Ethanolamine kinase 1 (ETNK1), Homo sapiens (entries 1 to 153 of 306)

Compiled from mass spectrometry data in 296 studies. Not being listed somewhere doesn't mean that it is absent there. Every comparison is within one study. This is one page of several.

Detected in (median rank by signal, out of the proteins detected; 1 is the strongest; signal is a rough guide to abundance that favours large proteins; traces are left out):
  OPM-2 cells | no. 1600 of 8100 (1 study)
  Ishikawa cells | no. 1500 of 6800 (1 study)
  SU.86.86 cells | no. 2200 of 7900 (1 study)
  NT2-D1 cells | no. 1800 of 4800 (1 study)
  Jurkat cells | no. 2100 of 6300 (16 studies, middle half 1700 to 3300)
  SK-MEL-147 cells | no. 2600 of 8000 (1 study)
  LP-1 cells | no. 2600 of 8100 (1 study)
  SW620 cells | no. 2400 of 6700 (4 studies, 1900 to 3600)
  LS1034 cells | no. 2700 of 7900 (1 study)
  lymphoma cell lines | no. 3000 of 9100 (1 study)
  pancreatic β-like cell spheroids | no. 1500 of 2400 (1 study)
  melanoma | no. 2800 of 7400 (2 studies, 840 to 4800)
  LS174T cells | no. 2300 of 4700 (2 studies, 1600 to 2900)
  WM239A cells | no. 2800 of 7200 (1 study)
  LPS141 cells | no. 3100 of 8200 (1 study)
  MelJuSo cells | no. 2800 of 6700 (1 study)
  KM12L4a cells | no. 2600 of 5600 (1 study)
  MNT-1 cells | no. 2600 of 5800 (2 studies, 1800 to 3500)
  NCI-H838 cells | no. 2000 of 3100 (1 study)
  COR-L24 cells | no. 3300 of 8500 (1 study)
  CD4+ CAR-T cells | no. 2500 of 5100 (1 study)
  MCF7 cells | no. 3200 of 7800 (5 studies, 1800 to 5600)
  OV81.2 cells | no. 3000 of 7200 (1 study)
  A549-ACE2 cells | no. 2800 of 6000 (2 studies, 2100 to 3600)
  IMR-32 cells | no. 2100 of 3200 (1 study)
  SUM159PT cells | no. 3100 of 7200 (1 study)
  THP-1 cells (Homo sapiens with Mycobacterium marinum) | no. 2000 of 3100 (1 study)
  A673 cells | no. 3000 of 6300 (1 study)
  MEL202 R625G-DEG cells | no. 3400 of 7900 (1 study)
  LS180 cells | no. 4000 of 11000 (1 study)
  HEK293 Flp-In cells | no. 3600 of 8400 (1 study)
  SK-MEL-28 cells | no. 4000 of 11000 (1 study)
  D283 Med cells | no. 3800 of 9600 (1 study)
  GP2d cells | no. 3100 of 6200 (1 study)
  RKO cells | no. 3000 of 5900 (7 studies, 1700 to 4700)
  451Lu cells | no. 2500 of 4000 (1 study)
  BLM cells | no. 3500 of 7700 (1 study)
  SK-MEL-2 cells | no. 3700 of 8000 (1 study)
  pancreatic cancer cell lines | no. 2400 of 3500 (1 study)
  A549-ACE2 cells (Homo sapiens with Severe acute respiratory syndrome coronavirus 2) | no. 3200 of 6000 (2 studies, 2500 to 3900)
  SW480 cells | no. 3600 of 7900 (5 studies, 2000 to 4800)
  hTERT RPE-1 cells | no. 3600 of 7800 (2 studies, 3500 to 3700)
  OVCAR-3 cells | no. 3800 of 8700 (2 studies, 3200 to 4500)
  mammary epithelial and breast cancer cell lines | no. 2700 of 4300 (1 study)
  PL-21 cells | no. 3100 of 5700 (1 study)
  sperm | no. 3400 of 6800 (2 studies, 3400 to 3500)
  induced neurons | no. 3700 of 7600 (3 studies, 3400 to 3900)
  Huh7 cells (Homo sapiens with SARS coronavirus) | no. 3400 of 6500 (1 study)
  SEM cells | no. 3800 of 8100 (1 study)
  iPSC-derived neurons | no. 3600 of 7400 (4 studies, 2700 to 5300)
  Panc 10.05 cells | no. 3100 of 5500 (1 study)
  U2OS cells | no. 3700 of 7400 (5 studies, 3300 to 6000)
  TT cells | no. 3900 of 8100 (1 study)
  telencephalic organoids | no. 3300 of 5900 (1 study)
  PEO1 cells | no. 3400 of 6300 (1 study)
  HCT116 cells | no. 3600 of 6700 (14 studies, middle half 3000 to 4100)
  induced pluripotent stem cells | no. 3900 of 8000 (9 studies, middle half 3500 to 4400)
  SNU-C5 cells (Homo sapiens with Escherichia coli) | no. 4200 of 9100 (1 study)
  MRC-5 cells (Homo sapiens with Simian adenovirus Y25 with Severe acute respiratory syndrome coronavirus 2) | no. 3400 of 5900 (1 study)
  embryoid bodies | no. 4300 of 9500 (1 study)
  colorectal cancer organoids | no. 3500 of 6300 (2 studies, 3100 to 3900)
  NB4 cells | no. 3400 of 6000 (1 study)
  PC-3 cells | no. 3900 of 7500 (4 studies, 3100 to 4700)
  pancreatic cancer cells | no. 3600 of 6300 (1 study)
  NCI-H2030 cells | no. 3600 of 6500 (2 studies, 3400 to 3800)
  monocyte-derived macrophages | no. 3400 of 5800 (2 studies, 3100 to 3800)
  Ramos cells | no. 3000 of 4500 (3 studies, 2000 to 3100)
  293T cells (Homo sapiens with Severe acute respiratory syndrome coronavirus 2) | no. 3900 of 7600 (1 study)
  K562 cells | no. 3800 of 7200 (12 studies, middle half 3100 to 4600)
  LUHMES cells | no. 3100 of 4700 (2 studies, 2300 to 3900)
  293T cells | no. 4000 of 7600 (1 study)
  THP-1 macrophages | no. 3400 of 5500 (3 studies, 2400 to 3800)
  Ewing sarcoma cells | no. 3900 of 7300 (1 study)
  lung microvascular endothelial cells | no. 3100 of 4600 (1 study)
  HepG2 cells | no. 4000 of 7800 (8 studies, middle half 3200 to 4900)
  MIA PaCa-2 cells | no. 3600 of 6100 (6 studies, 2800 to 4600)
  SNU-C5 cells | no. 4100 of 8000 (1 study)
  OV231 cells | no. 3900 of 7200 (1 study)
  Huh7 cells (Homo sapiens with MERS coronavirus) | no. 3800 of 6900 (1 study)
  A549-ACE2 cells (Homo sapiens with Severe acute respiratory syndrome-related coronavirus) | no. 3500 of 5700 (1 study)
  A375 cells | no. 3600 of 6200 (4 studies, 2900 to 4300)
  MDA-MB-231 cells | no. 3600 of 6000 (2 studies)
  HEK293T cells | no. 4000 of 7300 (11 studies, middle half 3500 to 4600)
  A431 cells | no. 4200 of 7900 (1 study)
  cultured cancer cells | no. 4300 of 8300 (1 study)
  NCI-H1568 cells | no. 4000 of 7200 (1 study)
  Caco-2 cells | no. 3600 of 5800 (2 studies, 2600 to 4500)
  OCI-Ly1 cells | no. 4200 of 7900 (1 study)
  MOLT-4 cells | no. 3700 of 6100 (1 study)
  HT-29 cells | no. 4500 of 9100 (3 studies, 3400 to 5600)
  HL-60 cells | no. 3500 of 5600 (2 studies, 3300 to 3700)
  Huh7 cells | no. 4200 of 8200 (5 studies, 2000 to 5600)
  iPSC-derived macrophages | no. 4500 of 9100 (1 study)
  neural progenitor cells | no. 4100 of 7500 (2 studies)
  SK-MEL-239 cells | no. 3200 of 4700 (1 study)
  PANC-1 cells | no. 4300 of 8400 (3 studies, 4000 to 5500)
  OVCAR-8 cells | no. 3900 of 6600 (1 study)
  KYSE-270 cells | no. 4300 of 8300 (1 study)
  cancer cell lines | no. 3900 of 6600 (1 study)
  HT-1080 cells | no. 4300 of 8200 (1 study)
  Mono-Mac-6 cells | no. 3700 of 6000 (1 study)
  Huh7 cells (Homo sapiens with Severe acute respiratory syndrome coronavirus 2) | no. 4200 of 7600 (1 study)
  A549 cells | no. 4000 of 6900 (17 studies, middle half 3200 to 4600)
  MRC-5 cells | no. 3700 of 5900 (1 study)
  UM-UC-3 cells | no. 3500 of 5200 (1 study)
  NCI-H1975 cells | no. 4300 of 7900 (1 study)
  LNCaP cells | no. 4000 of 6700 (3 studies, 3000 to 4700)
  H460 cells | no. 3900 of 6500 (1 study)
  prostate cancer cells | no. 4800 of 9600 (1 study)
  NALM-6 cells | no. 4400 of 8100 (1 study)
  SD-1 cells | no. 3700 of 5700 (1 study)
  T24 cells | no. 4300 of 7700 (2 studies, 2300 to 6400)
  EOL-1 cells | no. 3800 of 5900 (1 study)
  mobilized peripheral blood CD34+ cells | no. 4500 of 8300 (1 study)
  HAP1 cells | no. 4300 of 7200 (7 studies, 1400 to 5300)
  A549-hACE2 cells | no. 4100 of 6700 (1 study)
  EA.hy926 cells | no. 4400 of 7900 (2 studies, 2800 to 6000)
  Mast97 cells | no. 4700 of 8700 (1 study)
  ML-2 cells | no. 3800 of 5800 (1 study)
  microglia | no. 4300 of 7200 (1 study)
  GSC456 glioblastoma stem cells | no. 4200 of 7000 (1 study)
  HEK293 cells | no. 4300 of 7200 (17 studies, middle half 3200 to 4600)
  iPSC-derived neural cells | no. 4600 of 8300 (1 study)
  RS4;11 cells | no. 3900 of 5800 (1 study)
  HCCLM3 cells | no. 3900 of 5800 (1 study)
  Calu-3 cells (Homo sapiens with Severe acute respiratory syndrome coronavirus 2) | no. 4500 of 7500 (2 studies, 4400 to 4600)
  SET-2 cells | no. 4000 of 5900 (1 study)
  A549-hACE2 cells (Homo sapiens with Severe acute respiratory syndrome coronavirus 2) | no. 4300 of 6700 (1 study)
  OCI-AML3 cells | no. 4100 of 6000 (1 study)
  A2780 cells | no. 4600 of 7600 (2 studies, 4500 to 4600)
  Caco-2 cells (Homo sapiens with Severe acute respiratory syndrome coronavirus 2) | no. 4500 of 7400 (1 study)
  MM.1S cells | no. 4400 of 6900 (4 studies, 3600 to 4800)
  SH-SY5Y cells | no. 5000 of 9000 (6 studies, 930 to 5400)
  MM6 cells | no. 4000 of 5900 (1 study)
  OCI-AML5 cells | no. 4000 of 5900 (1 study)
  PSN1 cells | no. 5000 of 8900 (1 study)
  intestinal organoid monolayers (Homo sapiens with microbial community) | no. 4200 of 6300 (1 study)
  MDA-MB-468 cells | no. 5500 of 11000 (1 study)
  HEL92.1.7 cells | no. 4100 of 5800 (1 study)
  gastric cancer cell lines | no. 4600 of 7500 (1 study)
  leukemic stem/progenitor cells | no. 4800 of 7800 (1 study)
  cervical squamous cell carcinoma cells | no. 4300 of 6300 (1 study)
  U937 cells | no. 4600 of 7300 (1 study)
  A549 cells (Homo sapiens with Influenza A virus) | no. 4600 of 7300 (2 studies, 3700 to 5500)
  embryonic stem cells | no. 5200 of 9000 (3 studies, 4200 to 5200)
  RC-K8 cells | no. 4800 of 7800 (1 study)
  colon cancer cells | no. 4300 of 6100 (1 study)
  MAST109 cells | no. 5100 of 8700 (1 study)
  Calu-3 cells | no. 4700 of 7400 (2 studies, 4500 to 5000)
  NCI-H660 cells | no. 5300 of 9500 (1 study)
  DLD-1 cells | no. 5200 of 8900 (3 studies, 4400 to 5400)
  K029A cells | no. 4500 of 6600 (1 study)
  GAMG cells | no. 4700 of 7000 (2 studies, 4200 to 5100)